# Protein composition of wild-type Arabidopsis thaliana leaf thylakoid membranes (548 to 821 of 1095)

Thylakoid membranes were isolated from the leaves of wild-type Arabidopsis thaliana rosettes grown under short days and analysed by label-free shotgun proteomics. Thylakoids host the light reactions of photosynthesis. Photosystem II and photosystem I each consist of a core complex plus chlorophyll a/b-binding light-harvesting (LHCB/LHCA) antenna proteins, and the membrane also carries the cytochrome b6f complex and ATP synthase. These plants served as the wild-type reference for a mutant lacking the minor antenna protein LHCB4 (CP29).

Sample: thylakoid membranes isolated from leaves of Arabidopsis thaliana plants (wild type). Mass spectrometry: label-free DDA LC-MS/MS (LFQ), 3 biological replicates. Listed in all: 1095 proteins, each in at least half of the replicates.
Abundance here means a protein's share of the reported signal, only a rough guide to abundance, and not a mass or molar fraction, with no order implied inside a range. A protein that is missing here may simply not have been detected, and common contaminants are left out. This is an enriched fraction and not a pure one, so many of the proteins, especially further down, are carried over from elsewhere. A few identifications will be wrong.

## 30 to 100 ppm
- AAE15 – Long-chain-fatty-acid--[acyl-carrier-protein] ligase AEE15, chloroplastic [Q8W471]
- ABCC2 – ABC transporter D family member 2, chloroplastic [Q6NLC1]
- accD – Acetyl-coenzyme A carboxylase carboxyl transferase subunit beta, chloroplastic [P56765]
- ACO2 – Aconitate hydratase 2, mitochondrial [Q94A28]
- ACP4 – Acyl carrier protein 4, chloroplastic [Q9SW21]
- ACT7/ACT11 – Actin-7 [P53492]
- AHA1/AHA2 – ATPase 1, plasma membrane-type [P20649]
- ALDH6B2 – Methylmalonate-semialdehyde dehydrogenase [acylating], mitochondrial [Q0WM29]
- ANTR1 – Sodium-dependent phosphate transport protein 1, chloroplastic [O82390]
- AOR – NADPH-dependent alkenal/one oxidoreductase, chloroplastic [Q9ZUC1]
- APS1 – ATP sulfurylase 1, chloroplastic [Q9LIK9]
- ARF2-A/ARF1/ARF2-B – ADP-ribosylation factor 2-A [Q9LQC8]
- At1g04040 – At1g04040/F21M11_2 [Q9ZWC4]
- At1g13930 – Nodulin-related protein 2 [Q9XI93]
- At1g17220 – Translation initiation factor IF-2, chloroplastic [Q9SHI1]
- At1g24360 – 3-oxoacyl-[acyl-carrier-protein] reductase, chloroplastic [P33207]
- At1g50020 – F2J10.10 protein [Q9LPM3]
- At1g51650 – ATP synthase subunit epsilon, mitochondrial [Q96253]
- At1g55160 – WAS/WASL-interacting family protein [F4HYQ1]
- At1g64430 – Pentatricopeptide repeat (PPR) superfamily protein [Q8VYZ8]
- At1g67280 – Probable lactoylglutathione lyase, chloroplastic [Q8W593]
- At1g69523 – At1g69520/F10D13_17 [Q941B1]
- At1g72640 – At1g72640 [Q6NMC1]
- At1g79010 – NADH dehydrogenase [ubiquinone] iron-sulfur protein 8-A, mitochondrial [Q42599]
- At2g01870 – At2g01870 [Q9SIS7]
- At2g10940 – At2g10940/F15K19.1 [Q9SKI0]
- At2g17972 – Expressed protein [Q8S8K0]
- At2g22230 – 3-hydroxyacyl-[acyl-carrier-protein] dehydratase [Q9SIE3]
- At2g33220/MEE4 – NADH dehydrogenase [ubiquinone] 1 alpha subcomplex subunit 13-B [O49313]
- At2g44640 – Expressed protein [O80503]
- At2g46540 – At2g46540/F11C10.23 [Q9ZPY5]
- At3g01060 – Lysine-tRNA ligase [Q8RWI4]
- At3g10130 – Heme-binding-like protein At3g10130, chloroplastic [Q9SR77]
- At3g12800 – Peroxisomal 2,4-dienoyl-CoA reductase [(3E)-enoyl-CoA-producing] [Q9LTV6]
- At3g22210 – At3g22210 [Q8LA01]
- At3g24190 – AT3g24190/MUJ8_17 [Q9LRN0]
- At3g51140 – DnaJ (DUF3353) [Q94C78]
- At3g53470 – 2,3-bisphosphoglycerate-independent phosphoglycerate mutase [F4JAF4]
- At3g55800 – Sedoheptulose-1,7-bisphosphatase, chloroplastic [P46283]
- At4g13220 – At4g13220 [Q6NLB6]
- At4g24090 – At4g24090 [Q5XEV6]
- At5g02940 – Putative ion channel POLLUX-like 1 [Q8VZM7]
- At5g05200 – Uncharacterized aarF domain-containing protein kinase At5g05200, chloroplastic [Q9ASX5]
- At5g13850 – Nascent polypeptide-associated complex subunit alpha-like protein 3 [Q6ICZ8]
- At5g52780 – Uncharacterized protein PAM68-like [Q9LTD9]
- ATAB2 – Protein TAB2 homolog, chloroplastic [Q9SFB3]
- BAS1 – 2-Cys peroxiredoxin BAS1, chloroplastic [Q96291]
- CAC2 – Biotin carboxylase, chloroplastic [O04983]
- CAC3 – Acetyl-coenzyme A carboxylase carboxyl transferase subunit alpha, chloroplastic [Q9LD43]
- CCB2 – Protein COFACTOR ASSEMBLY OF COMPLEX C SUBUNIT B CCB2, chloroplastic [Q9FJ81]
- CCS1 – Cytochrome c biogenesis protein CCS1, chloroplastic [Q9XIA4]
- CEQORH – Chloroplast envelope quinone oxidoreductase homolog [Q9SV68]
- CFBP1 – Fructose-1,6-bisphosphatase 1, chloroplastic [P25851]
- CGL160 – Protein CONSERVED ONLY IN THE GREEN LINEAGE 160, chloroplastic [O82279]
- CGLD27 – Protein CONSERVED IN THE GREEN LINEAGE AND DIATOMS 27, chloroplastic [Q9FN15]
- CHLH – Magnesium-chelatase subunit ChlH, chloroplastic [Q9FNB0]
- CHLI1 – Magnesium-chelatase subunit ChlI-1, chloroplastic [P16127]
- CP12-1 – Calvin cycle protein CP12-1, chloroplastic [O22914]
- CRTISO – Prolycopene isomerase, chloroplastic [Q9M9Y8]
- CSP41A – Chloroplast stem-loop binding protein of 41 kDa a, chloroplastic [Q9LYA9]
- CYP71B29/CYP71B23/CYP71B28/… – Cytochrome P450 71B29 [Q9SAE4]
- CYP97C1 – Carotene epsilon-monooxygenase, chloroplastic [Q6TBX7]
- DEGP5 – Protease Do-like 5, chloroplastic [Q9SEL7]
- DL4250W – At4g16450 [Q84W12]
- EIF4A1/TIF4A-3 – Eukaryotic initiation factor 4A-1 [P41376]
- F18O21_250 – Potassium transporter [Q9LYL4]
- F21O3.19 – 2Fe-2S ferredoxin-like superfamily protein [Q9SRR8]
- FAD6 – Omega-6 fatty acid desaturase, chloroplastic [P46312]
- FAD7 – sn-2 acyl-lipid omega-3 desaturase (ferredoxin), chloroplastic [P46310]
- FAX3 – Protein FATTY ACID EXPORT 3, chloroplastic [Q9ZVH7]
- FDC2 – Ferredoxin C 2, chloroplastic [Q9C7Y4]
- FRO1 – NADH dehydrogenase [ubiquinone] iron-sulfur protein 4, mitochondrial [Q9FJW4]
- FSD3 – Superoxide dismutase [Fe] 3, chloroplastic [Q9FMX0]
- FTSZ2-1 – Cell division protein FtsZ homolog 2-1, chloroplastic [O82533]
- FUM1 – Fumarate hydratase 1, mitochondrial [P93033]
- GAMMACA3 – Gamma carbonic anhydrase 3, mitochondrial [Q94AU7]
- GAPC2/GAPC1 – Glyceraldehyde-3-phosphate dehydrogenase GAPC2, cytosolic [Q9FX54]
- GC1 – Epimerase family protein SDR39U1 homolog, chloroplastic [Q9SJU9]
- GDH2 – Glutamate dehydrogenase 2 [Q38946]
- GNAT5 – GCN5-related N-acetyltransferase 5, chloroplastic [Q9LR91]
- GRF1/GRF4 – 14-3-3-like protein GF14 chi [P42643]
- GRXS15 – Monothiol glutaredoxin-S15, mitochondrial [Q8LBK6]
- GSTF2/GSTF3 – Glutathione S-transferase F2 [P46422]
- HSP70-1/HSP70-4 – Heat shock 70 kDa protein 1 [P22953]
- HSP90-6 – Heat shock protein 90-6, mitochondrial [F4JFN3]
- HXK1 – Hexokinase-1 [Q42525]
- IAR4 – Pyruvate dehydrogenase E1 component subunit alpha-2, mitochondrial [Q8H1Y0]
- IF3-2 – Translation initiation factor IF3-2, chloroplastic [O82234]
- KEA1 – K(+) efflux antiporter 1, chloroplastic [Q9ZTZ7]
- LCKB2 – Sphingoid long-chain bases kinase 2, mitochondrial [O82359]
- LETM2 – Mitochondrial proton/calcium exchanger protein [F4IBH5]
- LTA2 – Dihydrolipoyllysine-residue acetyltransferase component 4 of pyruvate dehydrogenase complex, chloroplastic [Q9SQI8]
- LTA3 – Dihydrolipoyllysine-residue acetyltransferase component 1 of pyruvate dehydrogenase complex, mitochondrial [Q0WQF7]
- MAH20.10 – Ribosomal RNA small subunit methyltransferase J [Q93VT6]
- MCCB – Methylcrotonoyl-CoA carboxylase beta chain, mitochondrial [Q9LDD8]
- MDAR5 – Monodehydroascorbate reductase, chloroplastic/mitochondrial [P92947]
- MOD1 – Enoyl-[acyl-carrier-protein] reductase [NADH], chloroplastic [Q9SLA8]
- MORF9 – Multiple organellar RNA editing factor 9, chloroplastic [Q9LPZ1]
- MPC1 – Mitochondrial pyruvate carrier 1 [Q949R9]
- MRL1 – Pentatricopeptide repeat-containing protein MRL1, chloroplastic [Q0WLC6]
- MRO11.7 – GPI-anchored adhesin-like protein [Q9FF91]
- MS1/MS2 – 5-methyltetrahydropteroyltriglutamate--homocysteine methyltransferase 1 [O50008]
- MSR4 – Peptide methionine sulfoxide reductase A4, chloroplastic [P54150]
- MVA3.2 – GPI inositol-deacylase [Q9FN84]
- NAD-ME1 – NAD-dependent malic enzyme 1, mitochondrial [Q9SIU0]
- NAD-ME2 – NAD-dependent malic enzyme 2, mitochondrial [Q8L7K9]
- ndhD – NAD(P)H-quinone oxidoreductase chain 4, chloroplastic [P26288]
- ndhT – NAD(P)H-quinone oxidoreductase subunit T, chloroplastic [Q9SMS0]
- NIT1 – Nitrilase 1 [P32961]
- NOL – Chlorophyll(ide) b reductase NOL, chloroplastic [Q8LEU3]
- OASB – Cysteine synthase, chloroplastic/chromoplastic [P47999]
- PAA2 – Copper-transporting ATPase PAA2, chloroplastic [B9DFX7]
- PAP11 – Probable plastid-lipid-associated protein 11, chloroplastic [O81304]
- PCAP1 – Plasma membrane-associated cation-binding protein 1 [Q96262]
- PDF1B – Peptide deformylase 1B, chloroplastic/mitochondrial [Q9FUZ2]
- PDH-E1 ALPHA – Pyruvate dehydrogenase E1 component subunit alpha-3, chloroplastic [O24457]
- PED1 – 3-ketoacyl-CoA thiolase 2, peroxisomal [Q56WD9]
- PES2 – Phytyl ester synthase 2, chloroplastic [Q9LW26]
- PGDH1 – D-3-phosphoglycerate dehydrogenase 1, chloroplastic [O49485]
- PHB2 – Prohibitin-2, mitochondrial [Q9ZNT7]
- PHB6 – Prohibitin-6, mitochondrial [Q9SIL6]
- PLAT2 – PLAT domain-containing protein 2 [Q9SIE7]
- PMD2 – Peroxisomal and mitochondrial division factor 2 [Q9SHJ6]
- PPD2 – PsbP domain-containing protein 2, chloroplastic [Q8VY52]
- PSA3 – Photosystem I assembly factor PSA3, chloroplastic [Q9M3C6]
- PSY1 – Phytoene synthase 1, chloroplastic [P37271]
- PTAC12 – Protein PLASTID TRANSCRIPTIONALLY ACTIVE 12, chloroplastic [F4IHY7]
- PTAC14 – Protein PLASTID TRANSCRIPTIONALLY ACTIVE 14 [Q84JF5]
- PTAC3 – Plastid transcriptionally active 3 [F4J3M2]
- PTAC5 – Protein disulfide isomerase pTAC5, chloroplastic [A1A6M1]
- PTAC6 – PLASTID TRANSCRIPTIONALLY ACTIVE protein 6, chloroplastic [Q9XI19]
- PTAC7 – Protein PLASTID TRANSCRIPTIONALLY ACTIVE 7 [Q8VZV9]
- QCR6-1 – Cytochrome b-c1 complex subunit 6-1, mitochondrial [Q0WWE3]
- RBG5 – Glycine-rich RNA-binding protein 5, mitochondrial [Q9C909]
- RBL9 – RHOMBOID-like protein 9, chloroplastic [Q9FFX0]
- RER5 – Protein RETICULATA-RELATED 5, chloroplastic [Q9SIY5]
- RER6 – Protein RETICULATA-RELATED 6, chloroplastic [Q8RWG3]
- RHD3 – Protein ROOT HAIR DEFECTIVE 3 [P93042]
- RHON1 – Rho-N domain-containing protein 1, chloroplastic [Q94K75]
- RPL12B/RPL12C/RPL12A – Large ribosomal subunit protein uL11y [Q9LFH5]
- RPL17B/RPL17A – Large ribosomal subunit protein uL22y [P51413]
- RPL18C/RPL18B – Large ribosomal subunit protein eL18x [Q940B0]
- RPL35 – Large ribosomal subunit protein bL35c [Q8VZ55]
- RPL5A/RPL5B – Large ribosomal subunit protein uL18z [Q8LBI1]
- RPL7C – Large ribosomal subunit protein uL30x [P60039]
- RPL9B – Large ribosomal subunit protein uL6z/uL6y [P49209]
- rpoB – DNA-directed RNA polymerase subunit beta [P50546]
- rpoC1 – DNA-directed RNA polymerase subunit beta' [P56763]
- RPP0B/RPP0C/RPP0A – Large ribosomal subunit protein uL10y [Q42112]
- RPS14B/RPS14A/RPS14C – Small ribosomal subunit protein uS11y [Q9CAX6]
- RPS5B – Small ribosomal subunit protein uS7y [P51427]
- RPS6B – Small ribosomal subunit protein eS6y [P51430]
- RPSaA – Small ribosomal subunit protein uS2z [Q08682]
- SAHH1/SAHH2 – Adenosylhomocysteinase 1 [O23255]
- SAMC1 – S-adenosylmethionine carrier 1, chloroplastic/mitochondrial [Q94AG6]
- SAR1B/SAR1A – Small COPII coat GTPase SAR1B [Q01474]
- SDH2-1/SDH2-2 – Succinate dehydrogenase [ubiquinone] iron-sulfur subunit 1, mitochondrial [Q8LBZ7]
- SDH5 – Succinate dehydrogenase subunit 5, mitochondrial [Q9SX77]
- SDH6 – Succinate dehydrogenase subunit 6, mitochondrial [Q941A6]
- SFR2 – Galactolipid galactosyltransferase SFR2, chloroplastic [Q93Y07]
- SOUL-1 – SOUL heme-binding family protein [F4IRX7]
- SRRP1 – AT3g23700/MYM9_3 [Q9LK47]
- SS2 – Starch synthase 2, chloroplastic/amyloplastic [Q9MAC8]
- STR4A – Rhodanese-like domain-containing protein 4A, chloroplastic [Q56XR7]
- T18D12_110 – Initiation factor 4F subunit (DUF1350) [Q9M236]
- T24C20_20 – AT3G48140 protein [Q42338]
- TGD2 – Protein TRIGALACTOSYLDIACYLGLYCEROL 2, chloroplastic [Q9LTR2]
- TIC20-II – Protein TIC 20-II, chloroplastic [O82251]
- TIC21 – Protein TIC 21, chloroplastic [Q9SHU7]
- TIC40 – Protein TIC 40, chloroplastic [Q9FMD5]
- TOC159 – Translocase of chloroplast 159, chloroplastic [O81283]
- TOC34 – Translocase of chloroplast 34, chloroplastic [Q38906]
- TOM9-2 – Mitochondrial import receptor subunit TOM9-2 [Q9FNC9]
- TUBA2/TUBA4 – Tubulin alpha-2 chain [B9DGT7]
- UCRY – Cytochrome b-c1 complex subunit 10, mitochondrial [Q94K78]
- VHA-B1/VHA-B3 – V-type proton ATPase subunit B1 [P11574]
- VHA-E1/VHA-E3 – V-type proton ATPase subunit E1 [Q39258]
- VHA-G1 – V-type proton ATPase subunit G1 [O82628]

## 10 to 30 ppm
- ABC1K7 – Protein ACTIVITY OF BC1 COMPLEX KINASE 7, chloroplastic [B9DGY1]
- ABCB28 – ABC transporter B family member 28 [Q8LPQ6]
- ACR11 – ACT domain-containing protein ACR11 [Q9FZ47]
- AGT2 – Alanine--glyoxylate aminotransferase 2 homolog 1, mitochondrial [Q940M2]
- AIM1 – Peroxisomal fatty acid beta-oxidation multifunctional protein AIM1 [Q9ZPI6]
- ANN1 – Annexin D1 [Q9SYT0]
- APX6 – Putative L-ascorbate peroxidase 6 [Q8GY91]
- ASP5 – Aspartate aminotransferase, chloroplastic [P46248]
- At1g22410 – Phospho-2-dehydro-3-deoxyheptonate aldolase [Q9SK84]
- At1g33810 – Zinc finger/BTB domain protein [Q8L9M8]
- At1g54220 – Dihydrolipoyllysine-residue acetyltransferase component 3 of pyruvate dehydrogenase complex, mitochondrial [Q5M729]
- At1g67350 – At1g67350 [Q9FYF8]
- At2g21530 – At2g21530 [Q8GWP4]
- At2g21860 – At2g21860/F7D8.18 [Q9SJ13]
- At2g25830 – Probable transcriptional regulatory protein At2g25830 [O82314]
- At2g45060 – Alanine-tRNA ligase [Q94AZ5]
- At3g02730 – Thioredoxin F1, chloroplastic [Q9XFH8]
- At3g52610 – GATA zinc finger protein [Q8H1S5]
- At5g10160 – 3-hydroxyacyl-[acyl-carrier-protein] dehydratase [Q9LX13]
- At5g11840 – At5g11840 [B6IDH6]
- ATP6 – ATP synthase small subunit 6-B, mitochondrial [P0DO45]
- BGLU23 – Beta-glucosidase 23 [Q9SR37]
- CLPP2 – ATP-dependent Clp protease proteolytic subunit 2, mitochondrial [Q9FN42]
- CLPP5 – ATP-dependent Clp protease proteolytic subunit 5, chloroplastic [Q9S834]
- COR15A – Protein COLD-REGULATED 15A, chloroplastic [Q42512]
- CPN60B2 – Chaperonin 60 subunit beta 2, chloroplastic [Q9LJE4]
- CTPA1 – Carboxyl-terminal-processing peptidase 1, chloroplastic [F4KHG6]
- CTPA2 – Carboxyl-terminal-processing peptidase 2, chloroplastic [O23614]
- CYP97A3 – Protein LUTEIN DEFICIENT 5, chloroplastic [Q93VK5]
- DHS2 – Phospho-2-dehydro-3-deoxyheptonate aldolase 2, chloroplastic [Q00218]
- DXS – 1-deoxy-D-xylulose-5-phosphate synthase, chloroplastic [Q38854]
- ELF5A-2/ELF5A-1/ELF5A-3 – Eukaryotic translation initiation factor 5A-2 [Q93VP3]
- EMB1144 – Chorismate synthase, chloroplastic [P57720]
- EMB3003 – Dihydrolipoyllysine-residue acetyltransferase component 5 of pyruvate dehydrogenase complex, chloroplastic [Q9C8P0]
- F17A17.1 – Putative ribulose-1,5-bisphosphate carboxylase/oxygenase small subunit N-methyltransferase I [Q9S7D2]
- FBA8 – Fructose-bisphosphate aldolase 8, cytosolic [Q9LF98]
- FKBP16-1 – Peptidyl-prolyl cis-trans isomerase FKBP16-1, chloroplastic [Q944B0]
- FLN1 – Fructokinase-like 1, chloroplastic [Q9M394]
- FLN2 – Fructokinase-like 2, chloroplastic [F4I0K2]
- GLU1 – Ferredoxin-dependent glutamate synthase 1, chloroplastic/mitochondrial [Q9ZNZ7]
- GPX1 – Phospholipid hydroperoxide glutathione peroxidase 1, chloroplastic [P52032]
- GRXS14 – Monothiol glutaredoxin-S14, chloroplastic [Q84Y95]
- GSA2 – Glutamate-1-semialdehyde 2,1-aminomutase 2, chloroplastic [Q42522]
- GSH1 – Glutamate--cysteine ligase, chloroplastic [P46309]
- HEMC – Porphobilinogen deaminase, chloroplastic [Q43316]
- HP30-1 – Chloroplastic import inner membrane translocase subunit HP30-1 [Q9SCK3]
- HSP90-2/HSP90-3/HSP90-4 – Heat shock protein 90-2 [P55737]
- HSP90-5 – Heat shock protein 90-5, chloroplastic [Q9SIF2]
- IDH6 – Isocitrate dehydrogenase [NAD] catalytic subunit 6, mitochondrial [Q8LG77]
- IF3-4 – Translation initiation factor IF3-4, chloroplastic [Q94B52]
- IRP5 – Alba DNA/RNA-binding protein [Q9LP53]
- KAS1 – 3-oxoacyl-[acyl-carrier-protein] synthase I, chloroplastic [P52410]
- KIN2 – Stress-induced protein KIN2 [P31169]
- LOS1 – Elongation factor 2 [Q9ASR1]
- MDF20.5 – Isopentenyl-diphosphate delta-isomerase [Q9FM77]
- MDH1 – Malate dehydrogenase 1, cytoplasmic [P93819]
- Mge2 – GrpE protein homolog 2, mitochondrial [Q8LB47]
- ND1 – NADH-ubiquinone oxidoreductase chain 1 [P92558]
- ND5 – NADH-ubiquinone oxidoreductase chain 5 [P29388]
- NIFS1 – Cysteine desulfurase, mitochondrial [O49543]
- OEP24B – Outer envelope pore protein 24B, chloroplastic [Q8H0Y1]
- OEP37 – Outer envelope pore protein 37, chloroplastic [O80565]
- ORLIKE – Protein ORANGE-LIKE, chloroplastic [Q8VYD8]
- PATL1 – Patellin-1 [Q56WK6]
- PDIL1-1 – Protein disulfide isomerase-like 1-1 [Q9XI01]
- PDIL2-1 – Protein disulfide-isomerase like 2-1 [O22263]
- PES1 – Phytyl ester synthase 1, chloroplastic [Q9ZVN2]
- PGM48 – Plastoglobule-localized metallopeptidase 48, chloroplastic [Q9LSC4]
- PHB1 – Prohibitin-1, mitochondrial [O49460]
- PKP1 – Plastidial pyruvate kinase 1, chloroplastic [Q9LIK0]
- PLDALPHA1 – Phospholipase D alpha 1 [Q38882]
- PLGG1 – Plastidal glycolate/glycerate translocator 1, chloroplastic [Q9FVQ4]
- PLR1 – Pyridoxal reductase, chloroplastic [Q56Y42]
- PSB27-2 – Photosystem II D1 precursor processing protein PSB27-H2, chloroplastic [Q9ZVZ9]
- PTAC10 – Protein PLASTID TRANSCRIPTIONALLY ACTIVE 10 [F4JF21]
- RABH1B – Ras-related protein RABH1b [O80501]
- RGGB – RGG repeats nuclear RNA binding protein B [O23593]
- RPI3 – Probable ribose-5-phosphate isomerase 3, chloroplastic [Q9S726]
- RPL11A/RPL11B – Large ribosomal subunit protein uL5z [P42795]
- RPL14B/RPL14A – Large ribosomal subunit protein eL14y [Q9T043]
- RPL28 – Large ribosomal subunit protein bL28c [O22795]
- RPL6A – Large ribosomal subunit protein eL6z [Q9FZ76]
- rpoA – DNA-directed RNA polymerase subunit alpha [P56762]
- rpoC2 – DNA-directed RNA polymerase subunit beta'' [P56764]
- RPP2B – Large ribosomal subunit protein P2y [Q9SLF7]
- RPS18A – Small ribosomal subunit protein uS13z/uS13y/uS13x [P34788]
- RPS20A/RPS20B – Small ribosomal subunit protein uS10z/uS10x [P49200]
- SECE1 – Preprotein translocase subunit SECE1 [O23342]
- SLP1 – SPFH/Band 7/PHB domain-containing membrane-associated protein family [Q93VP9]
- SWIB2 – Expressed protein [O82326]
- T12H20.10 – Phosphoenolpyruvate carboxylase family protein [O82487]
- T4C21_220 – At3g60810 [Q9LZY2]
- TMN9 – Transmembrane 9 superfamily member 9 [Q9C5N2]
- TOC33 – Translocase of chloroplast 33, chloroplastic [O23680]
- TOM40-1 – Mitochondrial import receptor subunit TOM40-1 [Q9LHE5]
- TUBB4 – Tubulin beta-4 chain [P24636]